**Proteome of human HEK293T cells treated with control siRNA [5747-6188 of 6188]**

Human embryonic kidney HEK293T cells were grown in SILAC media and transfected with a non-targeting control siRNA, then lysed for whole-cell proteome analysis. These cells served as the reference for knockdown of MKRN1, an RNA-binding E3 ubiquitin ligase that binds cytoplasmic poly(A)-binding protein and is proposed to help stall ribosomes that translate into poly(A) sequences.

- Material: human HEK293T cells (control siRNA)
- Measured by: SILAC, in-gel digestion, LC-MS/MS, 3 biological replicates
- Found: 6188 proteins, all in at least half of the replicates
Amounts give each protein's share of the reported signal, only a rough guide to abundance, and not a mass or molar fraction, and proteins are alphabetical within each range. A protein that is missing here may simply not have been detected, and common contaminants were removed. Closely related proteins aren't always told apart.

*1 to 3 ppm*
- AATF Protein AATF
- ACSL6 Long-chain-fatty-acid--CoA ligase 6
- ADAT2 tRNA-specific adenosine deaminase 2
- ALKBH1 Nucleic acid dioxygenase ALKBH1
- AMDHD2 N-acetylglucosamine-6-phosphate deacetylase
- ANKRD40 Ankyrin repeat domain-containing protein 40
- AP5Z1 AP-5 complex subunit zeta-1
- ARHGAP8 Rho GTPase-activating protein 8
- ARID4A AT-rich interactive domain-containing protein 4A
- ATF7/ATF2 Cyclic AMP-dependent transcription factor ATF-7
- B3GALT6 Beta-1,3-galactosyltransferase 6
- BAZ2A Bromodomain adjacent to zinc finger domain protein 2A
- BCKDHB 2-oxoisovalerate dehydrogenase subunit beta, mitochondrial
- BIRC2/BIRC3 Baculoviral IAP repeat-containing protein 2
- BNIP3 BCL2/adenovirus E1B 19 kDa protein-interacting protein 3
- BRD9 Bromodomain-containing protein 9
- CABLES1 CDK5 and ABL1 enzyme substrate 1
- CACNA2D1 Voltage-dependent calcium channel subunit alpha-2/delta-1
- CCDC86 Coiled-coil domain-containing protein 86
- CCNC Cyclin-C
- CCNDBP1 Cyclin-D1-binding protein 1
- CD46 Membrane cofactor protein
- CD58 Lymphocyte function-associated antigen 3
- CEBPZOS Protein CEBPZOS
- CENPP Centromere protein P
- CERS1 Ceramide synthase 1
- CHD9 Chromodomain-helicase-DNA-binding protein 9
- CLCN5 H(+)/Cl(-) exchange transporter 5
- COL4A2 Collagen alpha-2(IV) chain
- CORO1A Coronin-1A
- CRYL1 Lambda-crystallin homolog
- CUL7 Cullin-7
- CYSTM1 Cysteine-rich and transmembrane domain-containing protein 1
- DCAF11 DDB1- and CUL4-associated factor 11
- DCLK1 Serine/threonine-protein kinase DCLK1
- DHRSX Polyprenol dehydrogenase
- DNAJB14 DnaJ homolog subfamily B member 14
- DNTTIP1 Deoxynucleotidyltransferase terminal-interacting protein 1
- DPH7 Diphthine methyltransferase
- E2F5 Transcription factor E2F5
- EBF3/EBF4/EBF1 Transcription factor COE3
- EHD3 EH domain-containing protein 3
- EOGT EGF domain-specific O-linked N-acetylglucosamine transferase
- EPG5 Ectopic P granules protein 5 homolog
- ERICH5 Glutamate-rich protein 5
- ERVK3-1 Endogenous retrovirus group K3 member 1
- FAM234B Protein FAM234B
- FBXO45 F-box/SPRY domain-containing protein 1
- FIRRM FIGNL1-interacting regulator of recombination and mitosis
- GALT Galactose-1-phosphate uridylyltransferase
- GMNN Geminin
- GON4L GON-4-like protein
- GPC4 Glypican-4
- GPCPD1 Glycerophosphocholine phosphodiesterase GPCPD1
- GPS2 G protein pathway suppressor 2
- GTF2H4 General transcription factor IIH subunit 4
- H7C417 CRAL-TRIO domain-containing protein
- HABP4 Intracellular hyaluronan-binding protein 4
- HPS5 BLOC-2 complex member HPS5
- IGSF3 Immunoglobulin superfamily member 3
- INSR Insulin receptor
- IRF2BPL Probable E3 ubiquitin-protein ligase IRF2BPL
- ISCA1 Iron-sulfur cluster assembly 1 homolog, mitochondrial
- ISG20L2 Interferon-stimulated 20 kDa exonuclease-like 2
- ITPRID2 Protein ITPRID2
- KATNAL1 Katanin p60 ATPase-containing subunit A-like 1
- KIF16B Kinesin-like protein KIF16B
- KLHL7 Kelch-like protein 7
- LDAH Lipid droplet-associated hydrolase
- LIPT2 Octanoyl-[acyl-carrier-protein]:protein N-octanoyltransferase LIPT2, mitochondrial
- LRRC41 Leucine-rich repeat-containing protein 41
- LRRC8A Volume-regulated anion channel subunit LRRC8A
- LSM11 U7 snRNA-associated Sm-like protein LSm11
- MAD2L2 Mitotic spindle assembly checkpoint protein MAD2B
- MAML1 Mastermind-like protein 1
- MAN2C1 Alpha-mannosidase 2C1
- MCU Calcium uniporter protein, mitochondrial
- MDC1 Mediator of DNA damage checkpoint protein 1
- MED21 Mediator of RNA polymerase II transcription subunit 21
- MEF2A Myocyte-specific enhancer factor 2A
- MERTK Tyrosine-protein kinase Mer
- MIGA1 Mitoguardin 1
- MITD1 MIT domain-containing protein 1
- MLXIP MLX-interacting protein
- MOXD1 DBH-like monooxygenase protein 1
- MPP7 MAGUK p55 subfamily member 7
- MPV17 Mitochondrial inner membrane protein Mpv17
- MTFR1L Mitochondrial fission regulator 1-like
- MYO19 Unconventional myosin-XIX
- N4BP2 NEDD4-binding protein 2
- NAPRT Nicotinate phosphoribosyltransferase
- NBEAL1 Neurobeachin-like protein 1
- NBEAL2 Neurobeachin-like protein 2
- NDEL1 Nuclear distribution protein nudE-like 1
- NDUFB7 NADH dehydrogenase [ubiquinone] 1 beta subcomplex subunit 7
- NMRAL1 NmrA-like family domain-containing protein 1
- NOL10 Nucleolar protein 10
- NTAN1 Protein N-terminal asparagine amidohydrolase
- OAS3 2'-5'-oligoadenylate synthase 3
- OSTM1 Osteopetrosis-associated transmembrane protein 1
- PAN3 PAN2-PAN3 deadenylation complex subunit PAN3
- PBX3 Pre-B-cell leukemia transcription factor 3
- PCGF5 Polycomb group RING finger protein 5
- PCLAF PCNA-associated factor
- PEAK1 Inactive tyrosine-protein kinase PEAK1
- PGS1 CDP-diacylglycerol--glycerol-3-phosphate 3-phosphatidyltransferase, mitochondrial
- PHC3 Polyhomeotic-like protein 3
- PLCB1 1-phosphatidylinositol 4,5-bisphosphate phosphodiesterase beta-1
- PSTPIP2 Proline-serine-threonine phosphatase-interacting protein 2
- PTPRK Receptor-type tyrosine-protein phosphatase kappa
- PUS7L Pseudouridylate synthase PUS7L
- PYURF Protein preY, mitochondrial
- RAB9B Ras-related protein Rab-9B
- RAPGEF1 Rap guanine nucleotide exchange factor 1
- RBIS Ribosomal biogenesis factor
- REEP2 Receptor expression-enhancing protein 2
- RMND1 Required for meiotic nuclear division protein 1 homolog
- RPF1 Ribosome production factor 1
- RPGR X-linked retinitis pigmentosa GTPase regulator
- RRN3/RRN3P2 RNA polymerase I-specific transcription initiation factor RRN3
- RSL24D1 Probable ribosome biogenesis protein RLP24
- SAP30L Histone deacetylase complex subunit SAP30L
- SBF2 Myotubularin-related protein 13
- SFT2D3 Vesicle transport protein SFT2C
- SLC18B1 MFS-type transporter SLC18B1
- SLC25A46 Mitochondrial outer membrane protein SLC25A46
- SMARCD3 SWI/SNF-related matrix-associated actin-dependent regulator of chromatin subfamily D member 3
- SMIM1 Small integral membrane protein 1
- SNAPC4 snRNA-activating protein complex subunit 4
- SSH3 Protein phosphatase Slingshot homolog 3
- STK32C Serine/threonine-protein kinase 32C
- SUMF1 Formylglycine-generating enzyme
- SYS1 Protein SYS1 homolog
- TAF3 Transcription initiation factor TFIID subunit 3
- TAX1BP1 Tax1-binding protein 1
- TBC1D20 TBC1 domain family member 20
- TBC1D7 TBC1 domain family member 7
- TCEAL3/TCEAL6/TCEAL5 Transcription elongation factor A protein-like 3
- TENT2 Poly(A) RNA polymerase GLD2
- TIMM17B Mitochondrial import inner membrane translocase subunit Tim17-B
- TK2 Thymidine kinase 2, mitochondrial
- TMEM102 Transmembrane protein 102
- TMEM131 Transmembrane protein 131
- TMEM132E Transmembrane protein 132E
- TMEM222 Transmembrane protein 222
- TMOD2 Tropomodulin-2
- TRUB2 Pseudouridylate synthase TRUB2, mitochondrial
- TSEN15 tRNA-splicing endonuclease subunit Sen15
- TXNDC16 Thioredoxin domain-containing protein 16
- UBE2L6 Ubiquitin/ISG15-conjugating enzyme E2 L6
- ULBP2 UL16-binding protein 2
- WDR35 WD repeat-containing protein 35
- WDTC1 WD and tetratricopeptide repeats protein 1
- ZDHHC3 Palmitoyltransferase ZDHHC3
- ZFYVE19 Abscission/NoCut checkpoint regulator
- ZNF277 Zinc finger protein 277

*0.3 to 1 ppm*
- ACOX3 Peroxisomal acyl-coenzyme A oxidase 3
- ADCK1 AarF domain-containing protein kinase 1
- ADNP2 Activity-dependent neuroprotector homeobox protein 2
- AHNAK2 Protein AHNAK2
- ALG14 UDP-N-acetylglucosamine transferase subunit ALG14
- ALKBH2 DNA oxidative demethylase ALKBH2
- AMD1 S-adenosylmethionine decarboxylase proenzyme
- ANK1 Ankyrin-1
- ANKRD44 Serine/threonine-protein phosphatase 6 regulatory ankyrin repeat subunit B
- ANKRD49 Ankyrin repeat domain-containing protein 49
- AP4B1 AP-4 complex subunit beta-1
- AP4S1 AP-4 complex subunit sigma-1
- AP5S1 AP-5 complex subunit sigma-1
- APOE Apolipoprotein E
- ARHGEF26 Rho guanine nucleotide exchange factor 26
- ARL10 ADP-ribosylation factor-like protein 10
- ARL14EP ARL14 effector protein
- ASB3 Ankyrin repeat and SOCS box protein 3
- ASXL2 Putative Polycomb group protein ASXL2
- ATP8A1 Phospholipid-transporting ATPase IA
- AURKB Aurora kinase B
- BBX HMG box transcription factor BBX
- BCL2L1 Bcl-2-like protein 1
- BCL2L2 Bcl-2-like protein 2
- BICRA BRD4-interacting chromatin-remodeling complex-associated protein
- BLTP2 Bridge-like lipid transfer protein family member 2
- BRPF3 Bromodomain and PHD finger-containing protein 3
- C19orf47 Uncharacterized protein C19orf47
- C1GALT1C1 C1GALT1-specific chaperone 1
- C1orf174 UPF0688 protein C1orf174
- C2orf76 UPF0538 protein C2orf76
- C3orf33 Protein C3orf33
- C4orf46 Renal cancer differentiation gene 1 protein
- CALCB Calcitonin gene-related peptide 2
- CAMKMT Calmodulin-lysine N-methyltransferase
- CCDC174 Coiled-coil domain-containing protein 174
- CCDC28A Coiled-coil domain-containing protein 28A
- CCDC71L Coiled-coil domain-containing protein 71L
- CD109 CD109 antigen
- CDC20 Cell division cycle protein 20 homolog
- CDCA8 Borealin
- CEMIP2 Cell surface hyaluronidase CEMIP2
- CENPM Centromere protein M
- CENPS Centromere protein S
- CENPV Centromere protein V
- CEP192 Centrosomal protein of 192 kDa
- CEP78 Centrosomal protein of 78 kDa
- CETN3 Centrin-3
- CHD6 Chromodomain-helicase-DNA-binding protein 6
- CHKA Choline kinase alpha
- CHKB Choline/ethanolamine kinase
- CHMP4C Charged multivesicular body protein 4c
- CHST14 Carbohydrate sulfotransferase 14
- CLDND1 Claudin domain-containing protein 1
- CLK1/CLK4 Dual specificity protein kinase CLK1
- CLMN Calmin
- CLN3 Battenin
- CMC4 Cx9C motif-containing protein 4
- CMTM6 CKLF-like MARVEL transmembrane domain-containing protein 6
- COMMD3-BMI1 Polycomb complex protein BMI-1
- COX18 Cytochrome c oxidase assembly protein COX18, mitochondrial
- CTF1 Cardiotrophin-1
- CWC25 Pre-mRNA-splicing factor CWC25 homolog
- D2HGDH D-2-hydroxyglutarate dehydrogenase, mitochondrial
- DAPK3 Death-associated protein kinase 3
- DECR2 Peroxisomal 2,4-dienoyl-CoA reductase [(3E)-enoyl-CoA-producing]
- DENND4B DENN domain-containing protein 4B
- DIP2C Disco-interacting protein 2 homolog C
- DMAC2 Distal membrane-arm assembly complex protein 2
- DNAL4 Dynein axonemal light chain 4
- DONSON Protein downstream neighbor of Son
- DPH6 Diphthine--ammonia ligase
- DUSP11 RNA/RNP complex-1-interacting phosphatase
- EPHB2 Ephrin type-B receptor 2
- EXT1 Exostosin-1
- FAM193A Protein FAM193A
- FAM200C Protein FAM200C
- FAM89A Protein FAM89A
- FBXL20 F-box/LRR-repeat protein 20
- FEM1B Protein fem-1 homolog B
- FGFR1OP2 FGFR1 oncogene partner 2
- FMNL2 Formin-like protein 2
- FSTL1 Follistatin-related protein 1
- GALNS N-acetylgalactosamine-6-sulfatase
- GNG7 Guanine nucleotide-binding protein G(I)/G(S)/G(O) subunit gamma-7
- GRN Progranulin
- GTF3C6 General transcription factor 3C polypeptide 6
- GULP1 PTB domain-containing engulfment adapter protein 1
- H6PD GDH/6PGL endoplasmic bifunctional protein
- HACE1 E3 ubiquitin-protein ligase HACE1
- HDAC4 Histone deacetylase 4
- HERC3 Probable E3 ubiquitin-protein ligase HERC3
- HMG20B SWI/SNF-related matrix-associated actin-dependent regulator of chromatin subfamily E member 1-related
- HOXB6/HOXB7 Homeobox protein Hox-B6
- HSPBAP1 HSPB1-associated protein 1
- HYI Putative hydroxypyruvate isomerase
- ICE2 Little elongation complex subunit 2
- IFT52 Intraflagellar transport protein 52 homolog
- IFT70B/IFT70A Intraflagellar transport protein 70B
- IFT80 Intraflagellar transport protein 80 homolog
- IMP4 U3 small nucleolar ribonucleoprotein protein IMP4
- INO80C INO80 complex subunit C
- ISL2 Insulin gene enhancer protein ISL-2
- KBTBD11 Kelch repeat and BTB domain-containing protein 11
- KCTD10 BTB/POZ domain-containing adapter for CUL3-mediated RhoA degradation protein 3
- KDM3A Lysine-specific demethylase 3A
- KDM8 Bifunctional peptidase and arginyl-hydroxylase JMJD5
- KIF1B Kinesin-like protein KIF1B
- L3MBTL2/MBTD1 Lethal(3)malignant brain tumor-like protein 2
- L3MBTL3 Lethal(3)malignant brain tumor-like protein 3
- LDAF1 Lipid droplet assembly factor 1
- LETMD1 LETM1 domain-containing protein 1
- LIN37 Protein lin-37 homolog
- LIN52 Protein lin-52 homolog
- LMTK2 Serine/threonine-protein kinase LMTK2
- LPCAT4 Lysophospholipid acyltransferase LPCAT4
- LPIN3 Phosphatidate phosphatase LPIN3
- LRCH4 Leucine-rich repeat and calponin homology domain-containing protein 4
- LRIF1 Ligand-dependent nuclear receptor-interacting factor 1
- LRIG2 Leucine-rich repeats and immunoglobulin-like domains protein 2
- LRRC8D Volume-regulated anion channel subunit LRRC8D
- LYSMD3 LysM and putative peptidoglycan-binding domain-containing protein 3
- LYST Lysosomal-trafficking regulator
- LZTR1 Leucine-zipper-like transcriptional regulator 1
- MAGED4 Melanoma-associated antigen D4
- MCM10 Protein MCM10 homolog
- METTL8 tRNA N(3)-cytidine methyltransferase METTL8, mitochondrial
- MEX3A RNA-binding protein MEX3A
- MFSD9 Major facilitator superfamily domain-containing protein 9
- MGAT1 Alpha-1,3-mannosyl-glycoprotein 2-beta-N-acetylglucosaminyltransferase
- MICAL1 [F-actin]-monooxygenase MICAL1
- MKI67 Proliferation marker protein Ki-67
- MLLT10 Protein AF-10
- MOCS1 Molybdenum cofactor biosynthesis protein 1
- MRM1 rRNA methyltransferase 1, mitochondrial
- MT-CYB Cytochrome b
- MTCL3 Microtubule cross-linking factor 3
- MTERF1 Transcription termination factor 1, mitochondrial
- MTFMT Methionyl-tRNA formyltransferase, mitochondrial
- MYO18A Unconventional myosin-XVIIIa
- MYO5B Unconventional myosin-Vb
- NANP N-acylneuraminate-9-phosphatase
- NAPB Beta-soluble NSF attachment protein
- NAT14 Probable N-acetyltransferase 14
- NCOA3 Nuclear receptor coactivator 3
- NCS1 Neuronal calcium sensor 1
- NDST1 Bifunctional heparan sulfate N-deacetylase/N-sulfotransferase 1
- NDUFAF6 NADH dehydrogenase (ubiquinone) complex I, assembly factor 6
- NFATC3 Nuclear factor of activated T-cells, cytoplasmic 3
- NFATC4 Nuclear factor of activated T-cells, cytoplasmic 4
- NID1 Nidogen-1
- NKIRAS1 NF-kappa-B inhibitor-interacting Ras-like protein 1
- NOL3 Nucleolar protein 3
- NTHL1 Endonuclease III-like protein 1
- NUDT6 Nucleoside diphosphate-linked moiety X motif 6
- NUDT8 Mitochondrial coenzyme A diphosphatase NUDT8
- NXT1 NTF2-related export protein 1
- OSCP1 Protein OSCP1
- OTUB2 Ubiquitin thioesterase OTUB2
- PABIR2 PABIR family member 2
- PANK3 Pantothenate kinase 3
- PATZ1 POZ-, AT hook-, and zinc finger-containing protein 1
- PEX10 Peroxisome biogenesis factor 10
- PEX11G Peroxisomal membrane protein 11C
- PEX6 Peroxisomal ATPase PEX6
- PHLDB2 Pleckstrin homology-like domain family B member 2
- PI4K2B Phosphatidylinositol 4-kinase type 2-beta
- PIGW Glucosaminyl-phosphatidylinositol-acyltransferase PIGW
- PIP5K1C Phosphatidylinositol 4-phosphate 5-kinase type-1 gamma
- PKIA cAMP-dependent protein kinase inhibitor alpha
- PKP2 Plakophilin-2
- PLCD1 1-phosphatidylinositol 4,5-bisphosphate phosphodiesterase delta-1
- PLD1 Phospholipase D1
- PLEKHG4 Puratrophin-1
- PMAIP1 Phorbol-12-myristate-13-acetate-induced protein 1
- POLL DNA polymerase lambda
- POLR3G DNA-directed RNA polymerase III subunit RPC7
- PPIP5K1 Inositol hexakisphosphate and diphosphoinositol-pentakisphosphate kinase 1
- PPP1R13L RelA-associated inhibitor
- PPP1R3D Protein phosphatase 1 regulatory subunit 3D
- PPP2R3A Serine/threonine-protein phosphatase 2A regulatory subunit B'' subunit alpha
- PPP3CC Serine/threonine-protein phosphatase 2B catalytic subunit gamma isoform
- PPTC7 Protein phosphatase PTC7 homolog
- PRKCQ Protein kinase C theta type
- PRNP Major prion protein
- PSD3 PH and SEC7 domain-containing protein 3
- PTPN14 Tyrosine-protein phosphatase non-receptor type 14
- PTPRA Receptor-type tyrosine-protein phosphatase alpha
- PTTG1 Securin
- PVALB Parvalbumin alpha
- RAB4B Ras-related protein Rab-4B
- RAD51B DNA repair protein RAD51 homolog 2
- RAP2B Ras-related protein Rap-2b
- RASSF2 Ras association domain-containing protein 2
- RBL2 Retinoblastoma-like protein 2
- RBM23 Probable RNA-binding protein 23
- RBPMS RNA-binding protein with multiple splicing
- RBPMS2 RNA-binding protein with multiple splicing 2
- RELL1 RELT-like protein 1
- RFTN1 Raftlin
- RFXANK DNA-binding protein RFXANK
- RHOB Rho-related GTP-binding protein RhoB
- RNASEH1 Ribonuclease H1
- ROBO1 Roundabout homolog 1
- ROR2 Tyrosine-protein kinase transmembrane receptor ROR2
- RRP7A Ribosomal RNA-processing protein 7 homolog A
- RWDD2B RWD domain-containing protein 2B
- SAC3D1 SAC3 domain-containing protein 1
- SAMD1 Sterile alpha motif domain-containing protein 1
- SCAP Sterol regulatory element-binding protein cleavage-activating protein
- SCD Stearoyl-CoA desaturase
- SDHAF3 Succinate dehydrogenase assembly factor 3, mitochondrial
- SDHD Succinate dehydrogenase [ubiquinone] cytochrome b small subunit, mitochondrial
- SEC61A2 Protein transport protein Sec61 subunit alpha isoform 2
- SEMA4C Semaphorin-4C
- SETX Probable helicase senataxin
- SH3KBP1 SH3 domain-containing kinase-binding protein 1
- SH3RF1 E3 ubiquitin-protein ligase SH3RF1
- SLC25A32 Solute carrier family 25 member 32
- SLC39A6 Zinc transporter ZIP6
- SLC5A6 Sodium-dependent multivitamin transporter
- SLFN5 Schlafen family member 5
- SMTN Smoothelin
- SMYD4 Protein-lysine N-methyltransferase SMYD4
- SORL1 Sortilin-related receptor
- SPATA20 Spermatogenesis-associated protein 20
- SPHK2 Sphingosine kinase 2
- SS18L2 SS18-like protein 2
- STK11 Serine/threonine-protein kinase STK11
- STK17B Serine/threonine-protein kinase 17B
- STK25 Serine/threonine-protein kinase 25
- STK33 Serine/threonine-protein kinase 33
- STOML1 Stomatin-like protein 1
- SULT1A4/SULT1A3 Sulfotransferase 1A4
- SUPT3H Transcription initiation protein SPT3 homolog
- SYNGR3 Synaptogyrin-3
- TAF13 Transcription initiation factor TFIID subunit 13
- TBC1D1 TBC1 domain family member 1
- TBCK TBC domain-containing protein kinase-like protein
- TGFB1 Transforming growth factor beta-1 proprotein
- TMEM168 Transmembrane protein 168
- TMEM50B Transmembrane protein 50B
- TMEM63A Mechanosensitive cation channel TMEM63A
- TRAF3IP1 TRAF3-interacting protein 1
- TRIM11 E3 ubiquitin-protein ligase TRIM11
- TTC17 Tetratricopeptide repeat protein 17
- TUSC2 Tumor suppressor candidate 2
- TYW3 tRNA wybutosine-synthesizing protein 3 homolog
- UBE2J2 Ubiquitin-conjugating enzyme E2 J2
- UBE3D E3 ubiquitin-protein ligase E3D
- UBTD2 Ubiquitin domain-containing protein 2
- UQCC5 Ubiquinol-cytochrome c reductase complex assembly factor 5
- UQCC6 Ubiquinol-cytochrome c reductase complex assembly factor 6
- WDR20 WD repeat-containing protein 20
- WDR89 WD repeat-containing protein 89
- WRAP73 WD repeat-containing protein WRAP73
- ZBED1 E3 SUMO-protein ligase ZBED1
- ZDHHC17 Palmitoyltransferase ZDHHC17
- ZDHHC18 Palmitoyltransferase ZDHHC18
- ZFYVE1 Zinc finger FYVE domain-containing protein 1
- ZFYVE27 Protrudin
- ZGRF1 5'-3' DNA helicase ZGRF1
- ZNF286B/ZNF286A Putative zinc finger protein 286B
- ZNF511 Zinc finger protein 511
- ZNF654 Zinc finger protein 654
- ZNRF2 E3 ubiquitin-protein ligase ZNRF2

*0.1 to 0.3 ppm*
- AHCTF1 Protein ELYS
- AP5B1 AP-5 complex subunit beta-1
- ATP6V1G2 V-type proton ATPase subunit G 2
- C2CD3 C2 domain-containing protein 3
- C7orf25 UPF0415 protein C7orf25
- CRYBG3 Very large A-kinase anchor protein
- GREB1L/GREB1 GREB1-like protein
- ICE1 Little elongation complex subunit 1
- ITFG1 T-cell immunomodulatory protein
- KCNAB2 Voltage-gated potassium channel subunit beta-2
- KDM5A Lysine-specific demethylase 5A
- KIAA1549 UPF0606 protein KIAA1549
- KLHL22 Kelch-like protein 22
- LAMA5 Laminin subunit alpha-5
- NDUFS4 NADH dehydrogenase [ubiquinone] iron-sulfur protein 4, mitochondrial
- PEX12 Peroxisome assembly protein 12
- PIAS2 E3 SUMO-protein ligase PIAS2
- RREB1 Ras-responsive element-binding protein 1
- SCML1 Sex comb on midleg-like protein 1
- SETD1B Histone-lysine N-methyltransferase SETD1B